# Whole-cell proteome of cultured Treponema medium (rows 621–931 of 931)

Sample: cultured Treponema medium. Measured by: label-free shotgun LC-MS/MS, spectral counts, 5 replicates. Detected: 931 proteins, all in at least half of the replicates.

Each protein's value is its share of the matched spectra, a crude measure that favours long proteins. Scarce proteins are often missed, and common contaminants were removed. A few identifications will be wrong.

HMPREF9195_00580 (YbaK/aminoacyl-tRNA synthetase-associated domain-containing protein): 0.03%; HMPREF9195_00896 (Thioredoxin-like fold domain-containing protein): 0.03%; HMPREF9195_00147 (Flagellar hook-associated protein 3): 0.03%; FUT82_00330 (RNA-binding transcriptional accessory protein): 0.03%; HMPREF9195_00516 (RNA helicase): 0.03%; HMPREF9195_01030 (ornithine decarboxylase): 0.03%; HMPREF9195_00172 (2-dehydro-3-deoxyphosphogluconate aldolase/4-hydroxy-2-oxoglutarate aldolase): 0.03%; HMPREF9195_00373 (DUF4015 domain-containing protein): 0.03%; HMPREF9195_01028 (Lipoprotein): 0.03%; HMPREF9195_00844 (CDP-alcohol phosphatidyltransferase): 0.029%; HMPREF9195_01191 (ABC transporter permease): 0.029%; HMPREF9195_00098 (Outer membrane protein beta-barrel domain-containing protein): 0.029%; map (Methionine aminopeptidase): 0.029%; HMPREF9195_01538 (CobQ/CobB/MinD/ParA nucleotide binding domain-containing protein): 0.029%.
HMPREF9195_01682 (Nucleoid-associated protein HMPREF9195_01682): 0.028%; HMPREF9195_01991 (FAD-binding PCMH-type domain-containing protein): 0.028%; HMPREF9195_01800 (DUF4349 domain-containing protein): 0.028%; FUT82_03550 (Flagellar filament outer layer protein FlaA): 0.028%; HMPREF9195_01709 (Biotin transporter): 0.028%; radA (DNA repair protein RadA): 0.028%; mreB (Cell shape-determining protein MreB): 0.028%; argI (Ornithine carbamoyltransferase): 0.028%; HMPREF9195_01694 (HTH asnC-type domain-containing protein): 0.028%; HMPREF9195_01385 (N-acetylglucosamine-6-phosphate deacetylase): 0.028%; HMPREF9195_00600 (Methyl-accepting chemotaxis protein): 0.028%; HMPREF9195_01751 (Ankyrin repeat protein): 0.028%; HMPREF9195_01998 (Solute-binding protein family 5 domain-containing protein): 0.028%; HMPREF9195_00591 (Flavodoxin-like domain-containing protein): 0.028%.
HMPREF9195_01609 (Polymorphic outer membrane protein): 0.028%; HMPREF9195_00277 (DegT/DnrJ/EryC1/StrS aminotransferase family protein): 0.027%; HMPREF9195_01050 (Tetratricopeptide repeat protein): 0.027%; HMPREF9195_00189 (TIGR02185 family protein): 0.027%; HMPREF9195_01202 (SSD domain-containing protein): 0.027%; HMPREF9195_01500 (Tetratricopeptide repeat protein): 0.027%; HMPREF9195_01612 (Transposase (putative) YhgA-like domain-containing protein): 0.026%; HMPREF9195_00903 (DUF4097 domain-containing protein): 0.026%; HMPREF9195_01620 (Pallilysin beta barrel domain-containing protein): 0.026%; yidC (Membrane protein insertase YidC): 0.026%; HMPREF9195_01957 (Transcriptional regulator): 0.026%; HMPREF9195_01327 (shikimate dehydrogenase (NADP(+))): 0.026%; HMPREF9195_02135 (Lipoprotein): 0.026%; HMPREF9195_01393 (sn-glycerol-3-phosphate transport system permease protein UgpE): 0.025%.
HMPREF9195_00132 (Protein-export membrane protein SecG): 0.025%; rpsO (Small ribosomal subunit protein uS15): 0.025%; TPE_2205 (Flagellin): 0.025%; HMPREF9195_01585 (Xanthine dehydrogenase accessory protein XdhC): 0.025%; HMPREF9195_01041 (Cof-like hydrolase): 0.025%; HMPREF9195_00713 (AMP-dependent synthetase/ligase domain-containing protein): 0.025%; HMPREF9195_00380 (RRM domain-containing protein): 0.025%; HMPREF9195_00647 (DNA translocase ftsK): 0.025%; HMPREF9195_02291 (Flagellar protein FlbB): 0.025%; HMPREF9195_00378 (Uncharacterized protein): 0.025%; HMPREF9195_00915 (Sulphur transport domain-containing protein): 0.025%; HMPREF9195_00827 (Major facilitator superfamily (MFS) profile domain-containing protein): 0.025%; dacA (Diadenylate cyclase): 0.025%; HMPREF9195_02077 (Flagellar motor switch protein FliG): 0.025%.
TPE_1815 (M18 family aminopeptidase): 0.024%; HMPREF9195_00821 (Uncharacterized protein): 0.024%; HMPREF9195_01907 (AAA+ ATPase domain-containing protein): 0.024%; secE (Protein translocase subunit SecE): 0.024%; asnS (Asparagine--tRNA ligase): 0.024%; HMPREF9195_00935 (Outer membrane protein beta-barrel domain-containing protein): 0.024%; HMPREF9195_00154 (Universal bacterial protein YeaZ): 0.024%; HMPREF9195_01308 (L-ribulose-5-phosphate 4-epimerase): 0.024%; HMPREF9195_00424 (Transcriptional coactivator p15 (PC4) C-terminal domain-containing protein): 0.024%; HMPREF9195_02167 (ABC transporter ATP-binding protein): 0.024%; rplW (Large ribosomal subunit protein uL23): 0.024%; ndk (Nucleoside diphosphate kinase): 0.024%; HMPREF9195_00962 (Uncharacterized protein): 0.024%; HMPREF9195_00046 (Methyl-accepting chemotaxis protein): 0.024%.
HMPREF9195_02370 (TatD family hydrolase): 0.024%; HMPREF9195_01181 (FeS assembly ATPase SufC): 0.024%; HMPREF9195_00588 (Flavodoxin-like domain-containing protein): 0.024%; msrB (Multifunctional fusion protein): 0.024%; HMPREF9195_01570 (Flagellar protein): 0.024%; HMPREF9195_00269 (UDP-N-acetylglucosamine 2-epimerase): 0.024%; HMPREF9195_01180 (FeS assembly protein SufB): 0.024%; rplB (Large ribosomal subunit protein uL2): 0.023%; FUT82_07395 (Iron-containing alcohol dehydrogenase): 0.023%; HMPREF9195_01481 (DUF192 domain-containing protein): 0.023%; FUT82_08610 (DegT/DnrJ/EryC1/StrS family aminotransferase): 0.023%; ileS (Isoleucine--tRNA ligase): 0.023%; HMPREF9195_02107 (ATP-grasp domain-containing protein): 0.023%; HMPREF9195_00067 (Molecular chaperone Hsp33): 0.023%.
rnfA (Ion-translocating oxidoreductase complex subunit A): 0.023%; HMPREF9195_00941 (Uncharacterized protein): 0.023%; HMPREF9195_01540 (MotA/TolQ/ExbB proton channel domain-containing protein): 0.023%; ygeY (Putative peptidase): 0.023%; oppD (ABC transporter ATP-binding protein): 0.023%; HMPREF9195_01505 (RCK C-terminal domain-containing protein): 0.023%; HMPREF9195_00584 (BAAT/Acyl-CoA thioester hydrolase C-terminal domain-containing protein): 0.022%; HMPREF9195_00564 (ArgE/DapE family peptidase): 0.022%; rpsQ (Small ribosomal subunit protein uS17): 0.022%; pyrE (Orotate phosphoribosyltransferase): 0.022%; rex (Redox-sensing transcriptional repressor Rex): 0.022%; HMPREF9195_00121 (ABC transporter permease): 0.022%; HMPREF9195_02301 (Isoprenylcysteine carboxyl methyltransferase): 0.022%; HMPREF9195_00916 (UPF0033 domain-containing protein): 0.022%.
HMPREF9195_00454 (DEAD/DEAH box helicase): 0.021%; HMPREF9195_00823 (Threonine synthase): 0.021%; HMPREF9195_00444 (Beta-hydroxyacyl-(Acyl-carrier-protein) dehydratase FabZ): 0.021%; HMPREF9195_00541 (Single-stranded-DNA-specific exonuclease RecJ): 0.021%; HMPREF9195_00910 (FAD-binding FR-type domain-containing protein): 0.021%; HMPREF9195_00141 (Methyl-accepting chemotaxis protein): 0.021%; HMPREF9195_00410 (Uncharacterized protein): 0.021%; pyrF (Orotidine 5'-phosphate decarboxylase): 0.021%; mutL (DNA mismatch repair protein MutL): 0.021%; HMPREF9195_01414 (HIT domain-containing protein): 0.021%; HMPREF9195_01449 (CBS domain-containing protein): 0.021%; HMPREF9195_00265 (Glycosyltransferase subfamily 4-like N-terminal domain-containing protein): 0.021%; HMPREF9195_01140 (Uncharacterized protein): 0.021%; HMPREF9195_01619 (VWFA domain-containing protein): 0.021%.
FUT82_11305 (Peptide ABC transporter substrate-binding protein): 0.021%; HMPREF9195_01663 (Cytochrome C biogenesis protein transmembrane domain-containing protein): 0.021%; gpmA (2,3-bisphosphoglycerate-dependent phosphoglycerate mutase): 0.021%; HMPREF9195_01613 (Metallo-beta-lactamase): 0.021%; HMPREF9195_00150 (ABC transmembrane type-1 domain-containing protein): 0.021%; HMPREF9195_00315 (Uncharacterized protein): 0.021%; HMPREF9195_01098 (TPM domain-containing protein): 0.021%; HMPREF9195_00648 (Methyl-accepting chemotaxis protein): 0.021%; HMPREF9195_01025 (Sugar (Glycoside-Pentoside-Hexuronide) transporter): 0.021%; HMPREF9195_02188 (Metallo-beta-lactamase domain-containing protein): 0.02%; serS (Serine--tRNA ligase): 0.02%; HMPREF9195_01510 (ABC transmembrane type-1 domain-containing protein): 0.02%; HMPREF9195_00140 (Lipoprotein): 0.02%; HMPREF9195_02349 (TRAP transporter, 4TM/12TM fusion protein): 0.02%.
secD (Protein translocase subunit SecD): 0.02%; HMPREF9195_01269 (Oligopeptide/dipeptide ABC transporter, ATP-binding protein domain): 0.02%; HMPREF9195_02335 (Transglutaminase-like domain-containing protein): 0.02%; HMPREF9195_02108 (Uncharacterized protein): 0.02%; dxs (1-deoxy-D-xylulose-5-phosphate synthase): 0.02%; HMPREF9195_01468 (Aromatic amino acid beta-eliminating lyase/threonine aldolase domain-containing protein): 0.02%; HMPREF9195_00582 (Peptidase S51): 0.02%; HMPREF9195_00789 (AFP-like domain-containing protein): 0.02%; rplK (Large ribosomal subunit protein uL11): 0.02%; arcA (Arginine deiminase): 0.02%; HMPREF9195_00028 (Uncharacterized protein): 0.02%; HMPREF9195_00765 (TraB family protein): 0.02%; HMPREF9195_00073 (Pyridoxal phosphate homeostasis protein): 0.019%; cheY (Chemotaxis protein CheY): 0.019%.
HMPREF9195_01017 (cysteine-S-conjugate beta-lyase): 0.019%; rpsT (Small ribosomal subunit protein bS20): 0.019%; rpsG (Small ribosomal subunit protein uS7): 0.019%; HMPREF9195_01498 (Outer membrane lipoprotein BamD-like domain-containing protein): 0.019%; HMPREF9195_00280 (Glucose-1-phosphate thymidylyltransferase): 0.019%; HMPREF9195_01706 (D-alanyl-D-alanine carboxypeptidase-like core domain-containing protein): 0.019%; HMPREF9195_00469 (Biotin carboxyl carrier protein of acetyl-CoA carboxylase): 0.019%; HMPREF9195_02373 (Tetratricopeptide repeat protein): 0.019%; HMPREF9195_01830 (TPM domain-containing protein): 0.019%; rpsA (Cytidylate kinase): 0.019%; HMPREF9195_00239 (Signal peptidase I): 0.019%; HMPREF9195_00787 (Uncharacterized protein): 0.018%; HMPREF9195_00913 (Sodium-dependent transporter): 0.018%; cheB (Protein-glutamate methylesterase/protein-glutamine glutaminase): 0.018%.
HMPREF9195_01699 (ABC transmembrane type-1 domain-containing protein): 0.018%; HMPREF9195_00976 (RNA polymerase sigma-54 factor): 0.018%; HMPREF9195_02065 (Fe/B12 periplasmic-binding domain-containing protein): 0.017%; HMPREF9195_01243 (Isochorismatase-like domain-containing protein): 0.017%; HMPREF9195_01371 (Transposase IS4-like domain-containing protein): 0.017%; rsfS (Ribosomal silencing factor RsfS): 0.017%; lysS (Lysine--tRNA ligase): 0.017%; HMPREF9195_01576 (Flagellar biosynthesis protein FlhF): 0.017%; TPE_0422 (Endoribonuclease L-PSP): 0.017%; HMPREF9195_00771 (CRISPR system Cms endoribonuclease Csm3): 0.017%; HMPREF9195_00289 (DNA-binding protein): 0.017%; HMPREF9195_01031 (Flavodoxin): 0.017%; HMPREF9195_01814 (CMP/dCMP-type deaminase domain-containing protein): 0.017%; topA (DNA topoisomerase 1): 0.017%.
murQ (N-acetylmuramic acid 6-phosphate etherase): 0.017%; HMPREF9195_01921 (Transposase (putative) YhgA-like domain-containing protein): 0.017%; HMPREF9195_02114 (Chemotaxis phosphatase CheX-like domain-containing protein): 0.017%; HMPREF9195_00164 (2-oxoacid dehydrogenase acyltransferase catalytic domain-containing protein): 0.017%; HMPREF9195_01325 (adenosylhomocysteine nucleosidase): 0.017%; HMPREF9195_01442 (GDP-mannose pyrophosphatase): 0.017%; FUT82_00310 (HPF/RaiA family ribosome-associated protein): 0.017%; HMPREF9195_00662 (DUF5640 domain-containing protein): 0.016%; HMPREF9195_00597 (WecB/TagA/CpsF family glycosyl transferase): 0.016%; metK (S-adenosylmethionine synthase): 0.016%; pyrB (Aspartate carbamoyltransferase): 0.016%; grpE (Protein GrpE): 0.016%; HMPREF9195_01488 (Transglutaminase-like domain-containing protein): 0.016%; HMPREF9195_01311 (Solute-binding protein family 3/N-terminal domain-containing protein): 0.016%.
HMPREF9195_00086 (Sodium/calcium exchanger membrane region domain-containing protein): 0.016%; FUT82_03945 (Uridylate kinase): 0.016%; HMPREF9195_00635 (AAA-ATPase-like domain-containing protein): 0.015%; HMPREF9195_01040 (PIN domain-containing protein): 0.015%; HMPREF9195_00455 (Glycosyl transferase family 1 domain-containing protein): 0.015%; HMPREF9195_00752 (NIF system FeS cluster assembly NifU C-terminal domain-containing protein): 0.015%; HMPREF9195_02275 (Uncharacterized protein): 0.015%; HMPREF9195_01855 (Sugar (Glycoside-Pentoside-Hexuronide) transporter): 0.015%; TPHV1_420004 (Polysaccharide deacetylase): 0.015%; HMPREF9195_01930 (Guanylate cyclase domain-containing protein): 0.015%; pgcA (Phospho-sugar mutase): 0.015%; HMPREF9195_00671 (Dinitrogenase iron-molybdenum cofactor biosynthesis domain-containing protein): 0.015%; HMPREF9195_01778 (Tetratricopeptide repeat protein): 0.014%; HMPREF9195_00589 (Flavodoxin-like domain-containing protein): 0.014%.
HMPREF9195_01885 (PNPLA domain-containing protein): 0.014%; valS (Valine--tRNA ligase): 0.014%; FUT82_03130 (Polysaccharide biosynthesis protein): 0.014%; HMPREF9195_02229 (VOC domain-containing protein): 0.014%; rpiA (Ribose-5-phosphate isomerase A): 0.014%; FUT82_06140 (MinD/ParA family protein): 0.014%; rplN (Large ribosomal subunit protein uL14): 0.014%; HMPREF9195_01744 (Uncharacterized protein): 0.014%; HMPREF9195_00233 (Uncharacterized protein): 0.014%; HMPREF9195_00307 (Inner membrane protein YbhL): 0.014%; HMPREF9195_02286 (Uncharacterized protein): 0.014%; HMPREF9195_00577 (GrdX protein): 0.013%; HMPREF9195_00701 (YbgC/YbaW family acyl-CoA thioester hydrolase): 0.013%; HMPREF9195_01350 (PEGA domain-containing protein): 0.013%.
nagA (N-acetylglucosamine-6-phosphate deacetylase): 0.013%; HMPREF9195_01782 (NfeD-like C-terminal domain-containing protein): 0.013%; rpsM (Small ribosomal subunit protein uS13): 0.013%; gcdC (Biotin/lipoyl-binding protein): 0.013%; TPE_0484 (OmpA protein): 0.013%; FUT82_01120 (Alcohol dehydrogenase, iron-dependent): 0.013%; FUT82_10925 (Hsp70 family protein): 0.013%; HMPREF9195_00235 (1-acylglycerol-3-phosphate O-acyltransferase): 0.013%; HMPREF9195_01344 (Translocation and assembly module TamB C-terminal domain-containing protein): 0.012%; rnfC (Ion-translocating oxidoreductase complex subunit C): 0.012%; TPHV1_30059 (AMP-binding enzyme): 0.012%; FUT82_07425 (Uncharacterized protein): 0.012%; HMPREF9195_01969 (L-serine dehydratase): 0.012%; HMPREF9195_02024 (N-acetyltransferase domain-containing protein): 0.012%.
HMPREF9195_01959 (Uncharacterized protein): 0.012%; HMPREF9195_00931 (ABC-type uncharacterized transport system domain-containing protein): 0.012%; rpsK (Small ribosomal subunit protein uS11): 0.012%; HMPREF9195_01330 (Glycine/betaine/sarcosine/D-proline reductase family selenoprotein B): 0.012%; FUT82_10535 (Pyruvate, phosphate dikinase): 0.012%; thyX (Flavin-dependent thymidylate synthase): 0.012%; nusA (Transcription termination/antitermination protein NusA): 0.012%; HMPREF9195_00261 (Uncharacterized protein): 0.012%; pheT (Phenylalanine--tRNA ligase beta subunit): 0.012%; trpS (Tryptophan--tRNA ligase): 0.012%; HMPREF9195_00982 (Transposase (putative) YhgA-like domain-containing protein): 0.012%; sufB (Fe-S cluster assembly protein SufB): 0.012%; galE (UDP-glucose 4-epimerase): 0.012%; FUT82_06705 (Uncharacterized protein): 0.011%.
HMPREF9195_00925 (YARHG domain-containing protein): 0.011%; HMPREF9195_01894 (Phosphatidate cytidylyltransferase): 0.011%; FUT82_09765 (Nucleoside hydrolase): 0.011%; HMPREF9195_01113 (3-oxo-5-alpha-steroid 4-dehydrogenase 1): 0.01%; TPE_1876 (Amino acid carrier): 0.01%; FUT82_00245 (Tetratricopeptide repeat protein): 0.01%; yufO (ABC transporter ATP-binding protein): 0.01%; khpA (RNA-binding protein KhpA): 0.01%; TPHV1_40128 (Uncharacterized protein): 0.01%; FUT82_04625 (V-type ATP synthase subunit D): 0.01%; glpK (Glycerol kinase): 0.01%; HMPREF9195_00130 (N-acetyltransferase domain-containing protein): 0.0095%; HMPREF9195_02316 (Uncharacterized protein): 0.0095%; crt (3-hydroxybutyryl-CoA dehydratase): 0.0095%.
rplC (Large ribosomal subunit protein uL3): 0.0095%; FUT82_13555 (Butyryl-CoA:acetate CoA-transferase): 0.0095%; HMPREF9195_01725 (Xylose isomerase-like TIM barrel domain-containing protein): 0.0095%; deoD (Uridine phosphorylase): 0.0095%; argS (Arginine--tRNA ligase): 0.0095%; FUT82_03975 (Cyclic nucleotide-binding domain protein): 0.0095%; atoB (Acetyl-CoA C-acetyltransferase): 0.0095%; guaA (GMP synthase [glutamine-hydrolyzing]): 0.0095%; clpP (ATP-dependent Clp protease proteolytic subunit): 0.0095%; rpsH (Small ribosomal subunit protein uS8): 0.0089%; HMPREF9195_00985 (Spermidine/putrescine ABC transporter substrate-binding protein): 0.0089%; HMPREF9195_00938 (Uncharacterized protein): 0.0089%; HMPREF9195_01091 (ABC transporter ATP-binding protein): 0.0089%; HMPREF9195_01274 (Uncharacterized protein): 0.0089%.
rplS (Large ribosomal subunit protein bL19): 0.0089%; HMPREF9195_02271 (Uncharacterized protein): 0.0074%; recJ (Single-stranded-DNA-specific exonuclease RecJ): 0.0074%; FUT82_15020 (Nucleotidyl transferase domain-containing protein): 0.0074%; hflC (Protein HflC): 0.0074%; HMPREF9195_01455 (Methionine--tRNA ligase): 0.0074%; HMPREF9195_01771 (DUF4272 domain-containing protein): 0.0074%; fliN (Flagellar motor switch protein FliN): 0.0074%; ahpC (Alkyl hydroperoxide reductase C): 0.0074%; FUT82_08630 (Gfo/Idh/MocA family oxidoreductase): 0.0074%; FUT82_10710 (Trypsin): 0.0074%; rpsE (Small ribosomal subunit protein uS5): 0.0074%; ykpA (Probable ATP-binding protein YbiT): 0.0074%; FUT82_01000 (endopeptidase La): 0.0074%.
potA (Spermidine/putrescine import ATP-binding protein PotA): 0.0074%; HMPREF9195_00572 (Uncharacterized protein): 0.0068%; HMPREF9195_02002 (Uncharacterized protein): 0.0068%; HMPREF9195_01964 (Uncharacterized protein): 0.0068%; fliP (Flagellar biosynthetic protein FliP): 0.0068%; HMPREF9195_01230 (PASTA domain-containing protein): 0.0068%; FUT82_09345 (Mannosylglycerate hydrolase MGH1-like glycoside hydrolase domain-containing protein): 0.0068%; HMPREF9195_00725 (Uncharacterized protein): 0.0068%; HMPREF9195_01995 (HD/PDEase domain-containing protein): 0.0068%; FUT82_12645 (TldD/PmbA family protein): 0.0068%; FUT82_15805 (MinD/ParA family protein): 0.0068%; HMPREF9195_01460 (Cache domain-containing protein): 0.0047%; HMPREF9195_00905 (Phage shock protein PspC N-terminal domain-containing protein): 0.0047%; manA (mannose-6-phosphate isomerase): 0.0047%.
rmlA (Glucose-1-phosphate thymidylyltransferase): 0.0047%; FUT82_07555 (ABC transporter permease): 0.0047%; HMPREF9195_00901 (Tetratricopeptide repeat protein): 0.0047%; HMPREF9195_01545 (Ig-like domain-containing protein): 0.0047%; HMPREF9195_00151 (ABC transmembrane type-1 domain-containing protein): 0.0047%; rplD (Large ribosomal subunit protein uL4): 0.0047%; sufC (Component of SufBCD complex, ATP-binding component of ABC superfamily): 0.0047%; FUT82_16200 (AMP-binding enzyme): 0.0047%; FUT82_09410 (peptidylprolyl isomerase): 0.0047%; rpmF (Large ribosomal subunit protein bL32): 0.0047%; HMPREF9195_02151 (Nickel ABC transporter, nickel/metallophore periplasmic binding protein): 0.0047%; TPHV1_40136 (Tetratricopeptide repeat protein (Modular protein)): 0.0047%; HMPREF9195_00633 (Molybdenum transport system permease): 0.0047%; TPE_2046 (Flagellin): 0.0047%.
lgt (Phosphatidylglycerol--prolipoprotein diacylglyceryl transferase): 0.0047%; HMPREF9195_01803 (Uncharacterized protein): 0.0047%; HMPREF9195_00936 (Uncharacterized protein): 0.0047%.